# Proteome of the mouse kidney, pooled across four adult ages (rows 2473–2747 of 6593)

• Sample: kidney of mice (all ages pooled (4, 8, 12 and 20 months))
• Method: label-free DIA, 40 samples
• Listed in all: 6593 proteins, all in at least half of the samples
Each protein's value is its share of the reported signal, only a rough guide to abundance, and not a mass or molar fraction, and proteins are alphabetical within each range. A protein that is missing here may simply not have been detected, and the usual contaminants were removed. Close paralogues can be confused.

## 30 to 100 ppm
gene,name
Eftud2,116 kDa U5 small nuclear ribonucleoprotein component
Mfsd1,Lysosomal dipeptide transporter MFSD1
Nudt14,Uridine diphosphate glucose pyrophosphatase NUDT14
Patj,InaD-like protein
Psat1,Phosphoserine aminotransferase
Sorbs3,Vinexin
Tmem176b,Transmembrane protein 176B
Top1,DNA topoisomerase 1

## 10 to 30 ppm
gene name,description
Abcc3,ATP-binding cassette sub-family C member 3
Abhd10,"Palmitoyl-protein thioesterase ABHD10, mitochondrial"
Acaca,Acetyl-CoA carboxylase 1
Acsl5,Long-chain-fatty-acid--CoA ligase 5
Adi1,Acireductone dioxygenase
Adprh,ADP-ribosylhydrolase ARH1
Adrm1,Proteasomal ubiquitin receptor ADRM1
Afg1l,AFG1-like ATPase
Afg3l1,Mitochondrial inner membrane m-AAA protease component AFG3L1
Afmid,Kynurenine formamidase
Aga,N(4)-(beta-N-acetylglucosaminyl)-L-asparaginase
Ago2,Protein argonaute-2
Agrn,Agrin
Ano6,Anoctamin-6
Anxa13,Annexin A13
Aoc3,Amine oxidase [copper-containing] 3
Ap3d1,AP-3 complex subunit delta-1
Ap3m1,AP-3 complex subunit mu-1
Arhgef16,Rho guanine nucleotide exchange factor 16
Arl3,ADP-ribosylation factor-like protein 3
Asph,Aspartyl/asparaginyl beta-hydroxylase
Atp6v1c2,V-type proton ATPase subunit C 2
Atxn10,Ataxin-10
Cab39l,Calcium-binding protein 39-like
Cadm1,Cell adhesion molecule 1
Cars2,"Probable cysteine--tRNA ligase, mitochondrial"
Cbx3,Chromobox protein homolog 3
Cbx5,Chromobox protein homolog 5
Cdc42bpb,Serine/threonine-protein kinase MRCK beta
Cdc5l,Cell division cycle 5-like protein
Cdk18,Cyclin-dependent kinase 18
Ces1e,Carboxylesterase 1E
Clcn5,H(+)/Cl(-) exchange transporter 5
Clmn,Calmin
Clu,Clusterin
Cmc2,COX assembly mitochondrial protein 2 homolog
Commd2,COMM domain-containing protein 2
Copg2,Coatomer subunit gamma-2
Coq3,"Ubiquinone biosynthesis O-methyltransferase, mitochondrial"
Coq4,"Ubiquinone biosynthesis protein COQ4 homolog, mitochondrial"
Crym,Ketimine reductase mu-crystallin
Csnk1g3,Casein kinase I isoform gamma-3
Cstf2,Cleavage stimulation factor subunit 2
Cul5,Cullin-5
Cyfip2,Cytoplasmic FMR1-interacting protein 2
Cyp27a1,"Sterol 26-hydroxylase, mitochondrial"
Cyp2j11,"Cytochrome P450, family 2, subfamily j, polypeptide 11"
Dbn1,Drebrin
Dcakd,Dephospho-CoA kinase domain-containing protein
Dcn,Decorin
Dctn4,Dynactin subunit 4
Ddx19a,ATP-dependent RNA helicase DDX19A
Dennd10,DENN domain-containing protein 10
Dhdh,"Trans-1,2-dihydrobenzene-1,2-diol dehydrogenase"
Diaph1,Protein diaphanous homolog 1
Dnajc7,DnaJ homolog subfamily C member 7
Dpyd,Dihydropyrimidine dehydrogenase [NADP(+)]
Dpys,Dihydropyrimidinase
Dr1,Protein Dr1
Dtymk,Thymidylate kinase
Egf,Pro-epidermal growth factor
Eif4g3,Eukaryotic translation initiation factor 4 gamma 3
Eif5b,Eukaryotic translation initiation factor 5B
Elp1,Elongator complex protein 1
Emc4,ER membrane protein complex subunit 4
Emc6,ER membrane protein complex subunit 6
Endod1,Endonuclease domain-containing 1 protein
Eno3,Beta-enolase
Eny2,Transcription and mRNA export factor ENY2
Epn1,Epsin-1
Eps15l1,Epidermal growth factor receptor substrate 15-like 1
Esyt1,Extended synaptotagmin-1
Exoc4,Exocyst complex component 4
Exoc8,Exocyst complex component 8
Fam98a,Protein FAM98A
Fam98b,Protein FAM98B
Fdps,Farnesyl pyrophosphate synthase
Frrs1,Ferric-chelate reductase 1
Fscn1,Fascin
Fuca1,Tissue alpha-L-fucosidase
Gaa,Lysosomal alpha-glucosidase
Gcn1,Stalled ribosome sensor GCN1
Ggact,Gamma-glutamylaminecyclotransferase
Git1,ARF GTPase-activating protein GIT1
Gnpda2,Glucosamine-6-phosphate deaminase 2
Gopc,Golgi-associated PDZ and coiled-coil motif-containing protein
Gosr1,Golgi SNAP receptor complex member 1
H2-Ab1,"H-2 class II histocompatibility antigen, A beta chain"
H2-K1,"H-2 class I histocompatibility antigen, K-B alpha chain"
Hacd2,Very-long-chain (3R)-3-hydroxyacyl-CoA dehydratase 2
Hacd3,Very-long-chain (3R)-3-hydroxyacyl-CoA dehydratase 3
Hccs,Holocytochrome c-type synthase
Hmbs,Porphobilinogen deaminase
Hnf4a,Hepatocyte nuclear factor 4-alpha
Hnrnph3,Heterogeneous nuclear ribonucleoprotein H3
Hsdl1,Inactive hydroxysteroid dehydrogenase-like protein 1
Hspbp1,Hsp70-binding protein 1
Icam2,Intercellular adhesion molecule 2
Ier3ip1,Immediate early response 3-interacting protein 1
Igf2r,Cation-independent mannose-6-phosphate receptor
Igfbp4,Insulin-like growth factor-binding protein 4
Iigp1,Interferon-inducible GTPase 1
Ipo5,Importin-5
Itgav,Integrin alpha-V
Kcnj10,ATP-sensitive inward rectifier potassium channel 10
Kcnj16,Inward rectifier potassium channel 16
Kif13b,Kinesin family member 13B
Klc4,Kinesin light chain 4
Kpna4,Importin subunit alpha-3
Letmd1,LETM1 domain-containing protein 1
Lgals3bp,Galectin-3-binding protein
Lipe,Hormone-sensitive lipase
Lrrc47,Leucine-rich repeat-containing protein 47
Maob,Amine oxidase [flavin-containing] B
Map2k2,Dual specificity mitogen-activated protein kinase kinase 2
Map7,Ensconsin
Mapk14,Mitogen-activated protein kinase 14
Mapre2,Microtubule-associated protein RP/EB family member 2
Mcat,"Malonyl-CoA-acyl carrier protein transacylase, mitochondrial"
Mcts1,Malignant T-cell-amplified sequence 1
Mcu,"Calcium uniporter protein, mitochondrial"
Memo1,Protein MEMO1
Mipep,Mitochondrial intermediate peptidase
Mmgt1,ER membrane protein complex subunit 5
Mocs2,Molybdopterin synthase sulfur carrier subunit
Mprip,Myosin phosphatase Rho-interacting protein
Mrpl14,Large ribosomal subunit protein uL14m
Mrpl23,Large ribosomal subunit protein uL23m
Mrpl39,Large ribosomal subunit protein mL39
Mrpl40,Large ribosomal subunit protein mL40
Mrpl41,Large ribosomal subunit protein mL41
Mrpl46,Large ribosomal subunit protein mL46
Mrps21,Small ribosomal subunit protein bS21m
Mrps26,Small ribosomal subunit protein mS26
Mrps31,Small ribosomal subunit protein mS31
Mrps7,Small ribosomal subunit protein uS7m
Mrrf,"Ribosome-recycling factor, mitochondrial"
Mup3,Major urinary protein 3
Myl12a,"Myosin, light chain 12A, regulatory, non-sarcomeric"
Myo19,Unconventional myosin-XIX
Naa15,"N-alpha-acetyltransferase 15, NatA auxiliary subunit"
Nans,N-acetylneuraminate-9-phosphate synthase
Nap1l1,Nucleosome assembly protein 1-like 1
Ncstn,Nicastrin
Nhp2,H/ACA ribonucleoprotein complex subunit 2
Nid1,Nidogen-1
Nisch,Nischarin
Nlrx1,NLR family member X1
Nop58,Nucleolar protein 58
Nploc4,Nuclear protein localization protein 4 homolog
Nt5c3a,Cytosolic 5'-nucleotidase 3A
Nubpl,Iron-sulfur cluster transfer protein NUBPL
Nudt5,ADP-sugar pyrophosphatase
Oga,Protein O-GlcNAcase
Pacsin3,Protein kinase C and casein kinase II substrate protein 3
Pam16,Mitochondrial import inner membrane translocase subunit TIM16
Papss1,Bifunctional 3'-phosphoadenosine 5'-phosphosulfate synthase 1
Pard6b,Partitioning defective 6 homolog beta
Pdap1,28 kDa heat- and acid-stable phosphoprotein
Pdcd5,Programmed cell death protein 5
Pdlim7,PDZ and LIM domain protein 7
Pdzd11,PDZ domain-containing protein 11
Pgpep1,Pyroglutamyl-peptidase 1
Phyhd1,Phytanoyl-CoA dioxygenase domain-containing protein 1
Pi4ka,Phosphatidylinositol 4-kinase alpha
Pin1,Peptidyl-prolyl cis-trans isomerase NIMA-interacting 1
Pisd,"Phosphatidylserine decarboxylase proenzyme, mitochondrial"
Plekha7,Pleckstrin homology domain-containing family A member 7
Plekhf2,Pleckstrin homology domain-containing family F member 2
Plgrkt,Plasminogen receptor (KT)
Plpp3,Phospholipid phosphatase 3
Pnpla8,Calcium-independent phospholipase A2-gamma
Podxl,Podocalyxin
Polr3e,DNA-directed RNA polymerase III subunit RPC5
Ppm1a,Protein phosphatase 1A
Ppp1r21,Protein phosphatase 1 regulatory subunit 21
Ppp2cb,Serine/threonine-protein phosphatase 2A catalytic subunit beta isoform
Ppp2r5e,Serine/threonine-protein phosphatase 2A 56 kDa regulatory subunit epsilon isoform
Prom1,Prominin-1
Psme3,Proteasome activator complex subunit 3
Psmg2,Proteasome assembly chaperone 2
Psph,Phosphoserine phosphatase
Ptk2,Focal adhesion kinase 1
Puf60,Poly(U)-binding-splicing factor PUF60
Pygl,"Glycogen phosphorylase, liver form"
Rab11fip5,Rab11 family-interacting protein 5
Rab22a,Ras-related protein Rab-22A
Rab3ip,Rab-3A-interacting protein
Rabl6,Rab-like protein 6
Rai14,Ankycorbin
Rala,Ras-related protein Ral-A
Ranbp2,E3 SUMO-protein ligase RanBP2
Rangap1,Ran GTPase-activating protein 1
Rbbp4,Histone-binding protein RBBP4
Rbm25,RNA-binding protein 25
Rbm5,RNA-binding protein 5
Rbp1,Retinol-binding protein 1
Rdh10,Retinol dehydrogenase 10
Rgn,Regucalcin
Rhog,Rho-related GTP-binding protein RhoG
Rnf123,E3 ubiquitin-protein ligase RNF123
Rnf7,RING-box protein 2
Rsf1,Remodeling and spacing factor 1
Rufy1,RUN and FYVE domain-containing protein 1
Ruvbl2,RuvB-like 2
Safb,Scaffold attachment factor B1
Sec23ip,SEC23-interacting protein
Sec24a,Protein transport protein Sec24A
Sec24d,"Sec24-related gene family, member D (S. cerevisiae)"
Sec63,Translocation protein SEC63 homolog
Sepsecs,O-phosphoseryl-tRNA(Sec) selenium transferase
Septin4,Septin-4
Sf3a2,Splicing factor 3A subunit 2
Slc16a7,Monocarboxylate transporter 2
Slc1a1,Excitatory amino acid transporter 3
Slc25a23,Mitochondrial adenyl nucleotide antiporter SLC25A23
Slc25a36,Solute carrier family 25 member 36
Slc39a7,Zinc transporter SLC39A7
Slc4a1,Band 3 anion transport protein
Slco3a1,Solute carrier organic anion transporter family member 3A1
Smap1,Stromal membrane-associated protein 1
Smc3,Structural maintenance of chromosomes protein 3
Snta1,Alpha-1-syntrophin
Son,Protein SON
Srsf10,Serine/arginine-rich splicing factor 10
Stk24,Serine/threonine-protein kinase 24
Strn3,Striatin-3
Stx12,Syntaxin-12
Stx3,Syntaxin-3
Stx6,Syntaxin-6
Stx8,Syntaxin-8
Syap1,Synapse-associated protein 1
Synpo,Synaptopodin
Tapbp,Tapasin
Tbc1d10a,TBC1 domain family member 10A
Tbc1d13,TBC1 domain family member 13
Tcn2,Transcobalamin-2
Tgfbi,Transforming growth factor-beta-induced protein ig-h3
Thop1,Thimet oligopeptidase
Timm17b,Mitochondrial import inner membrane translocase subunit Tim17-B
Timm29,Mitochondrial import inner membrane translocase subunit Tim29
Timp3,Metalloproteinase inhibitor 3
Tiprl,TIP41-like protein
Tmem120a,Transmembrane protein 120A
Tmem43,Transmembrane protein 43
Tom1,Target of Myb1 membrane trafficking protein
Tomm6,Mitochondrial import receptor subunit TOM6 homolog
Trabd,TraB domain-containing protein
Trappc2l,Trafficking protein particle complex subunit 2-like protein
Trim25,E3 ubiquitin/ISG15 ligase TRIM25
Trmt10c,tRNA methyltransferase 10 homolog C
Uba3,NEDD8-activating enzyme E1 catalytic subunit
Ubxn1,UBX domain-containing protein 1
Uchl5,Ubiquitin carboxyl-terminal hydrolase isozyme L5
Uck1,Uridine-cytidine kinase 1
Ufd1,Ubiquitin recognition factor in ER-associated degradation protein 1
Umps,Uridine 5'-monophosphate synthase
Utrn,Utrophin
Vps35l,VPS35 endosomal protein-sorting factor-like
Vps36,Vacuolar protein-sorting-associated protein 36
Vtn,Vitronectin
Wasf2,Actin-binding protein WASF2
Wdr5,WD repeat-containing protein 5
Xpo1,Exportin-1
Xpo7,Exportin-7
Yap1,Transcriptional coactivator YAP1
Yme1l1,ATP-dependent zinc metalloprotease YME1L1